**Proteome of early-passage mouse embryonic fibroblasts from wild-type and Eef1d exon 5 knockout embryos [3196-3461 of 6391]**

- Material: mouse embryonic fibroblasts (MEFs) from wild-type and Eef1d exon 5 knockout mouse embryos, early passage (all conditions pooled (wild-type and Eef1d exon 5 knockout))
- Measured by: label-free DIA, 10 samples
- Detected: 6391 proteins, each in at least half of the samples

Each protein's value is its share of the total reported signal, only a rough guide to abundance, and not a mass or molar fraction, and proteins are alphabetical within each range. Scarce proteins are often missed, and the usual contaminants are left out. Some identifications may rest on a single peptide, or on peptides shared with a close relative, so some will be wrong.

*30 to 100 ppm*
- Aatf, Protein AATF [Q9JKX4]
- Abhd6, Monoacylglycerol lipase ABHD6 [Q8R2Y0]
- Abt1, Activator of basal transcription 1 [Q9QYL7]
- Acbd5, Acyl-CoA-binding domain-containing protein 5 [Q5XG73]
- Acsf2, Medium-chain acyl-CoA ligase ACSF2, mitochondrial [Q8VCW8]
- Adi1, Acireductone dioxygenase [Q99JT9]
- Agk, Acylglycerol kinase, mitochondrial [Q9ESW4]
- Agpat4, 1-acyl-sn-glycerol-3-phosphate acyltransferase delta [Q8K4X7]
- Ak4, Adenylate kinase 4, mitochondrial [Q9WUR9]
- Ak6, Adenylate kinase isoenzyme 6 [Q8VCP8]
- Aldh4a1, Delta-1-pyrroline-5-carboxylate dehydrogenase, mitochondrial [Q8CHT0]
- Ankib1, Ankyrin repeat and IBR domain-containing protein 1 [Q6ZPS6]
- Apaf1, Apoptotic protease-activating factor 1 [O88879]
- App, Amyloid-beta precursor protein [P12023]
- Arfgef1, Brefeldin A-inhibited guanine nucleotide-exchange protein 1 [G3X9K3]
- Arhgef25, Rho guanine nucleotide exchange factor 25 [Q9CWR0]
- Arhgef7, Rho guanine nucleotide exchange factor 7 [Q9ES28]
- Arsb, Arylsulfatase B [P50429]
- Atad2, ATPase family AAA domain-containing protein 2 [Q8CDM1]
- Atg4b, Cysteine protease ATG4B [Q8BGE6]
- Atp11a, Phospholipid-transporting ATPase IH [P98197]
- Atp2c1, Calcium-transporting ATPase type 2C member 1 [Q80XR2]
- Atp6v1c1, V-type proton ATPase subunit C 1 [Q9Z1G3]
- Aven, Cell death regulator Aven [Q9D9K3]
- Bcl2l1, Bcl-2-like protein 1 [Q64373]
- Bloc1s2, Biogenesis of lysosome-related organelles complex 1 subunit 2 [Q9CWG9]
- Btf3l4, Transcription factor BTF3 homolog 4 [Q9CQH7]
- Casp12, Caspase-12 [O08736]
- Cbr2, Carbonyl reductase [NADPH] 2 [P08074]
- Ccdc167, Coiled-coil domain-containing protein 167 [Q9D162]
- Ccdc59, Thyroid transcription factor 1-associated protein 26 [Q8R2N0]
- Ccdc88a, Girdin [Q5SNZ0]
- Ccnh, Cyclin-H [Q61458]
- Cdc42ep5, Cdc42 effector protein 5 [Q9Z0X0]
- Cdkn1a, Cyclin-dependent kinase inhibitor 1 [P39689]
- Cers5, Ceramide synthase 5 [Q9D6K9]
- Chaf1b, Chromatin assembly factor 1 subunit B [Q9D0N7]
- Cit, Citron Rho-interacting kinase [P49025]
- Cldnd1, Claudin domain-containing protein 1 [Q9CQX5]
- Clk3, Dual specificity protein kinase CLK3 [O35492]
- Clpb, Mitochondrial disaggregase [Q60649]
- Cnot2, CCR4-NOT transcription complex subunit 2 [Q8C5L3]
- Cog3, Conserved oligomeric Golgi complex subunit 3 [Q8CI04]
- Col18a1, Collagen alpha-1(XVIII) chain [P39061]
- Commd8, COMM domain-containing protein 8 [Q9CZG3]
- Coq8b, Atypical kinase COQ8B, mitochondrial [Q566J8]
- Cpt2, Carnitine O-palmitoyltransferase 2, mitochondrial [P52825]
- Crat, Carnitine O-acetyltransferase [P47934]
- Creb1, Cyclic AMP-responsive element-binding protein 1 [Q01147]
- Cth, Cystathionine gamma-lyase [Q8VCN5]
- Ctnnbl1, Beta-catenin-like protein 1 [Q9CWL8]
- Ctr9, RNA polymerase-associated protein CTR9 homolog [Q62018]
- Cwc22, Pre-mRNA-splicing factor CWC22 homolog [Q8C5N3]
- Daam1, Disheveled-associated activator of morphogenesis 1 [Q8BPM0]
- Dbr1, Lariat debranching enzyme [Q923B1]
- Dcxr, L-xylulose reductase [Q91X52]
- Ddrgk1, DDRGK domain-containing protein 1 [Q80WW9]
- Ddx24, ATP-dependent RNA helicase DDX24 [Q9ESV0]
- Diaph3, Protein diaphanous homolog 3 [Q9Z207]
- Dis3l2, DIS3-like exonuclease 2 [Q8CI75]
- Dnajb2, DnaJ homolog subfamily B member 2 [Q9QYI5]
- Dock11, Dedicator of cytokinesis protein 11 [A2AF47]
- Dock5, Dedicator of cytokinesis protein 5 [B2RY04]
- Dpp7, Dipeptidyl peptidase 2 [Q9ET22]
- Dpysl4, Dihydropyrimidinase-related protein 4 [O35098]
- Dusp12, Dual specificity protein phosphatase 12 [Q9D0T2]
- E2f4, Transcription factor E2F4 [Q8R0K9]
- Ecm1, Extracellular matrix protein 1 [Q61508]
- Ecsit, Evolutionarily conserved signaling intermediate in Toll pathway, mitochondrial [Q9QZH6]
- Eed, Polycomb protein EED [Q921E6]
- Eef1akmt1, EEF1A lysine methyltransferase 1 [Q9CY45]
- Eipr1, EARP and GARP complex-interacting protein 1 [Q8K0G5]
- Enpp1, Ectonucleotide pyrophosphatase/phosphodiesterase family member 1 [P06802]
- Erbin, Erbin [Q80TH2]
- Ess2, Splicing factor ESS-2 homolog [O70279]
- Exoc1, Exocyst complex component 1 [Q8R3S6]
- Exoc6b, Exocyst complex component 6B [A6H5Z3]
- Exosc10, Exosome complex component 10 [P56960]
- Exosc5, Exosome complex component RRP46 [Q9CRA8]
- Fkbp14, Peptidyl-prolyl cis-trans isomerase FKBP14 [P59024]
- Fmnl2, Formin-like protein 2 [A2APV2]
- Galc, Galactocerebrosidase [P54818]
- Gatd1, Glutamine amidotransferase-like class 1 domain-containing protein 1 [Q8BFQ8]
- Gcc1, GRIP and coiled-coil domain-containing protein 1 [Q9D4H2]
- Ggcx, Vitamin K-dependent gamma-carboxylase [Q9QYC7]
- Gid8, Glucose-induced degradation protein 8 homolog [Q9D7M1]
- Glrx5, Glutaredoxin-related protein 5, mitochondrial [Q80Y14]
- Gmpr2, GMP reductase 2 [Q99L27]
- Gosr1, Golgi SNAP receptor complex member 1 [O88630]
- Gstm2, Glutathione S-transferase Mu 2 [P15626]
- Hikeshi, Protein Hikeshi [Q9DD02]
- Hspa2, Heat shock-related 70 kDa protein 2 [P17156]
- Hspb11
- Hypk, Huntingtin-interacting protein K [Q9CR41]
- Impa2, Inositol monophosphatase 2 [Q91UZ5]
- Ints11, Integrator complex subunit 11 [Q9CWS4]
- Ints7, Integrator complex subunit 7 [Q7TQK1]
- Ipo8, Importin-8 [Q7TMY7]
- Irf3, Interferon regulatory factor 3 [P70671]
- Itsn1, Intersectin-1 [Q9Z0R4]
- Junb, Transcription factor JunB [P09450]
- Jup, Junction plakoglobin [Q02257]
- Kdelr3, ER lumen protein-retaining receptor 3 [Q8R1L4]
- Khdc4, KH homology domain-containing protein 4 [Q3TCX3]
- Kifbp, KIF-binding protein [Q6ZPU9]
- Kin, DNA/RNA-binding protein KIN17 [Q8K339]
- Lamb2, Laminin subunit beta-2 [Q61292]
- Lemd2, LEM domain-containing protein 2 [Q6DVA0]
- Leo1, RNA polymerase-associated protein LEO1 [Q5XJE5]
- Lhfpl6, LHFPL tetraspan subfamily member 6 protein [Q8BM86]
- Lrch3, DISP complex protein LRCH3 [Q8BVU0]
- Lsm12, Protein LSM12 [Q9D0R8]
- Ltbp2, Latent-transforming growth factor beta-binding protein 2 [O08999]
- Man2b1, Lysosomal alpha-mannosidase [O09159]
- Mapkapk2, MAP kinase-activated protein kinase 2 [P49138]
- Marchf5, E3 ubiquitin-protein ligase MARCHF5 [Q3KNM2]
- Max, Protein max [P28574]
- Mecom, Histone-lysine N-methyltransferase MECOM [P14404]
- Mecp2, Methyl-CpG-binding protein 2 [Q9Z2D6]
- Med16, Mediator of RNA polymerase II transcription subunit 16 [Q6PGF3]
- Mfn1, Mitofusin-1 [Q811U4]
- MINDY3
- Mlkl, Mixed lineage kinase domain-like protein [Q9D2Y4]
- Mob2, MOB kinase activator 2 [Q8VI63]
- Mocs3, Adenylyltransferase and sulfurtransferase MOCS3 [A2BDX3]
- Morc3, MORC family CW-type zinc finger protein 3 [F7BJB9]
- Mrpl16, Large ribosomal subunit protein uL16m [Q99N93]
- Mrpl18, Large ribosomal subunit protein uL18m [Q9CQL5]
- Mrpl2, Large ribosomal subunit protein uL2m [Q9D773]
- Mrpl23, Large ribosomal subunit protein uL23m [O35972]
- Mrpl32, Large ribosomal subunit protein bL32m [Q9DCI9]
- Mrps21, Small ribosomal subunit protein bS21m [P58059]
- Mrps6, Small ribosomal subunit protein bS6m [P58064]
- N6amt1
- Nagk, N-acetyl-D-glucosamine kinase [Q9QZ08]
- Ncbp3, Nuclear cap-binding protein subunit 3 [Q8BZR9]
- Ncor2, Nuclear receptor corepressor 2 [Q9WU42]
- Ndel1, Nuclear distribution protein nudE-like 1 [Q9ERR1]
- Ndufa5, NADH dehydrogenase [ubiquinone] 1 alpha subcomplex subunit 5 [Q9CPP6]
- Ndufaf2, NADH dehydrogenase [ubiquinone] 1 alpha subcomplex assembly factor 2 [Q59J78]
- Nectin2, Nectin-2 [P32507]
- Nfix, Nuclear factor 1 X-type [P70257]
- Nfkb2, Nuclear factor NF-kappa-B p100 subunit [Q9WTK5]
- Nfyb, Nuclear transcription factor Y subunit beta [P63139]
- Nle1, Notchless protein homolog 1 [Q8VEJ4]
- Nol8, Nucleolar protein 8 [Q3UHX0]
- Nom1, Nucleolar MIF4G domain-containing protein 1 [Q3UFM5]
- Nosip, Nitric oxide synthase-interacting protein [Q9D6T0]
- Nrf1, Nuclear respiratory factor 1 [Q9WU00]
- Nt5dc1, 5'-nucleotidase domain-containing protein 1 [Q8C5P5]
- Nxt1, NTF2-related export protein 1 [Q9QZV9]
- Odr4, Protein odr-4 homolog [Q4PJX1]
- Opa1, Dynamin-like GTPase OPA1, mitochondrial [P58281]
- Os9, Protein OS-9 [Q8K2C7]
- Osbpl3, Oxysterol-binding protein-related protein 3 [Q9DBS9]
- Oxa1l, Mitochondrial inner membrane protein OXA1L [Q8BGA9]
- P4ha3, Prolyl 4-hydroxylase subunit alpha-3 [Q6W3F0]
- Pacsin3, Protein kinase C and casein kinase II substrate protein 3 [Q99JB8]
- Paxbp1, PAX3- and PAX7-binding protein 1 [P58501]
- Pc, Pyruvate carboxylase, mitochondrial [Q05920]
- Pde6d, Retinal rod rhodopsin-sensitive cGMP 3',5'-cyclic phosphodiesterase subunit delta [O55057]
- Pdgfra, Platelet-derived growth factor receptor alpha [P26618]
- Pds5b, Sister chromatid cohesion protein PDS5 homolog B [Q4VA53]
- Pgghg, Protein-glucosylgalactosylhydroxylysine glucosidase [Q8BP56]
- Phactr4, Phosphatase and actin regulator 4 [Q501J7]
- Phf23, PHD finger protein 23 [Q8BSN5]
- Pigk, GPI-anchor transamidase [Q9CXY9]
- Plin4, Perilipin-4 [O88492]
- Pmepa1, Protein TMEPAI [Q9D7R2]
- Pno1, RNA-binding protein PNO1 [Q9CPS7]
- Polr2c, DNA-directed RNA polymerase II subunit RPB3 [P97760]
- Polr2j, DNA-directed RNA polymerase II subunit RPB11 [O08740]
- Polr2l, DNA-directed RNA polymerases I, II, and III subunit RPABC5 [P62876]
- Pomp, Proteasome maturation protein [Q9CQT5]
- Ppil4, Peptidyl-prolyl cis-trans isomerase-like 4 [Q9CXG3]
- Ppm1a, Protein phosphatase 1A [P49443]
- Ppt2, Lysosomal thioesterase PPT2 [O35448]
- Prkab1, 5'-AMP-activated protein kinase subunit beta-1 [Q9R078]
- Prkag2, 5'-AMP-activated protein kinase subunit gamma-2 [Q91WG5]
- Prrc1, Protein PRRC1 [Q3UPH1]
- Ptgfrn, Prostaglandin F2 receptor negative regulator [Q9WV91]
- Ptpn21, Tyrosine-protein phosphatase non-receptor type 21 [Q62136]
- Pycr3, Pyrroline-5-carboxylate reductase 3 [Q9DCC4]
- Rab11b, Ras-related protein Rab-11B [P46638]
- Rab11fip5, Rab11 family-interacting protein 5 [Q8R361]
- Rab2a, Ras-related protein Rab-2A [P53994]
- Rab33b, Ras-related protein Rab-33B [O35963]
- Rab3ip, Rab-3A-interacting protein [Q68EF0]
- Rab8b, Ras-related protein Rab-8B [P61028]
- Rabac1, Prenylated Rab acceptor protein 1 [Q9Z0S9]
- Ramac, RNA guanine-N7 methyltransferase activating subunit [Q9CQY2]
- Rap2b, Ras-related protein Rap-2b [P61226]
- Rbbp5, Retinoblastoma-binding protein 5 [Q8BX09]
- Rbfox2, RNA binding protein fox-1 homolog 2 [Q8BP71]
- Rbm15b, Putative RNA-binding protein 15B [Q6PHZ5]
- Reep4, Receptor expression-enhancing protein 4 [Q8K072]
- Rfx1, MHC class II regulatory factor RFX1 [P48377]
- Rhot2, Mitochondrial Rho GTPase 2 [Q8JZN7]
- Rmdn3, Regulator of microtubule dynamics protein 3 [Q3UJU9]
- Rnaseh2b, Ribonuclease H2 subunit B [Q80ZV0]
- Rps27a, Ubiquitin-ribosomal protein eS31 fusion protein [P62983]
- Rps6kb1, Ribosomal protein S6 kinase beta-1 [Q8BSK8]
- Sardh, Sarcosine dehydrogenase, mitochondrial [Q99LB7]
- Scrn2, Secernin-2 [Q8VCA8]
- Sde2, Splicing regulator SDE2 [Q8K1J5]
- Serpinb1a, Leukocyte elastase inhibitor A [Q9D154]
- Sgce, Epsilon-sarcoglycan [O70258]
- Sik3, Serine/threonine-protein kinase SIK3 [Q6P4S6]
- Slc27a4, Long-chain fatty acid transport protein 4 [Q91VE0]
- Slc30a7, Zinc transporter 7 [Q9JKN1]
- Slc5a3, Sodium/myo-inositol cotransporter [Q9JKZ2]
- Slfn9, Schlafen family member 9 [B1ARD6]
- Smad2, Mothers against decapentaplegic homolog 2 [Q62432]
- Smc6, Structural maintenance of chromosomes protein 6 [Q924W5]
- Smpd4, Sphingomyelin phosphodiesterase 4 [Q6ZPR5]
- Spart, Spartin [Q8R1X6]
- Spout1, 28S rRNA (uridine-N(3))-methyltransferase [Q3UHX9]
- Spryd7, SPRY domain-containing protein 7 [Q3TFQ1]
- Sptlc2, Serine palmitoyltransferase 2 [P97363]
- Srp19, Signal recognition particle 19 kDa protein [Q9D7A6]
- Srsf4, Serine/arginine-rich splicing factor 4 [Q8VE97]
- Ssna1, Microtubule nucleation factor SSNA1 [Q9JJ94]
- Stard3nl, STARD3 N-terminal-like protein [Q9DCI3]
- Stom, Stomatin [P54116]
- Strn4, Striatin-4 [P58404]
- Stx6, Syntaxin-6 [Q9JKK1]
- Sugp1, SURP and G-patch domain-containing protein 1 [Q8CH02]
- Surf2, Surfeit locus protein 2 [P09926]
- Suz12, Polycomb protein Suz12 [Q80U70]
- Syne2, Nesprin-2 [Q6ZWQ0]
- Syngr2, Synaptogyrin-2 [O55101]
- Tapt1, Transmembrane anterior posterior transformation protein 1 [Q4VBD2]
- Tatdn1, Deoxyribonuclease TATDN1 [Q6P8M1]
- Tkfc, Triokinase/FMN cyclase [Q8VC30]
- Tmem106b, Transmembrane protein 106B [Q80X71]
- Tmem19, Transmembrane protein 19 [Q91W52]
- Tmem30a, Cell cycle control protein 50A [Q8VEK0]
- Tmem9, Proton-transporting V-type ATPase complex assembly regulator TMEM9 [Q9CR23]
- Tmlhe, Trimethyllysine dioxygenase, mitochondrial [Q91ZE0]
- Tnfrsf12a, Tumor necrosis factor receptor superfamily member 12A [Q9CR75]
- Tom1, Target of Myb1 membrane trafficking protein [O88746]
- Tp53bp1, TP53-binding protein 1 [P70399]
- Tram2, Translocating chain-associated membrane protein 2 [Q924Z5]
- Trappc11, Trafficking protein particle complex subunit 11 [B2RXC1]
- Ube3c, Ubiquitin-protein ligase E3C [Q80U95]
- Ube4a, Ubiquitin conjugation factor E4 A [E9Q735]
- Ubr5, E3 ubiquitin-protein ligase UBR5 [Q80TP3]
- Unc5c, Netrin receptor UNC5C [O08747]
- Uprt, Uracil phosphoribosyltransferase homolog [B1AVZ0]
- Use1, Vesicle transport protein USE1 [Q9CQ56]
- Usp34, Ubiquitin carboxyl-terminal hydrolase 34 [Q6ZQ93]
- Vcpip1, Deubiquitinating protein VCPIP1 [Q8CDG3]
- Vma21, Vacuolar ATPase assembly integral membrane protein Vma21 [Q78T54]
- Vps29, Vacuolar protein sorting-associated protein 29 [Q9QZ88]
- Vps33b, Vacuolar protein sorting-associated protein 33B [P59016]
- Vps51, Vacuolar protein sorting-associated protein 51 homolog [Q3UVL4]
- Vti1b, Vesicle transport through interaction with t-SNAREs homolog 1B [O88384]
- Wapl, Wings apart-like protein homolog [Q65Z40]
- Washc2, WASH complex subunit 2 [Q6PGL7]
- Wbp4, WW domain-binding protein 4 [Q61048]
- Yme1l1, ATP-dependent zinc metalloprotease YME1L1 [O88967]
- Zbtb8os, Protein archease [Q505B7]
- Zc3h13, Zinc finger CCCH domain-containing protein 13 [E9Q784]
- Zcchc8, Zinc finger CCHC domain-containing protein 8 [Q9CYA6]
- Zfr, Zinc finger RNA-binding protein [O88532]
- Znf511, Zinc finger protein 511 [Q6P0X2]